== DEAD-box helicase 17 (DDX17), Chlorocebus sabaeus ==

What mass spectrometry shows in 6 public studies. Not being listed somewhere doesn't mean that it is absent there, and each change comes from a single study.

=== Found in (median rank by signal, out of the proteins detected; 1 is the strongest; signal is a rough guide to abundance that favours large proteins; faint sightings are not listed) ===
  Vero E6 cells (Chlorocebus sabaeus with Severe acute respiratory syndrome coronavirus 2) — rank 290 of 4300 (5 studies, 110 to 600)
  Vero E6 cells — rank 340 of 5100 (2 studies, 89 to 590)
  COS-7 cells — rank 490 of 7900 (1 study)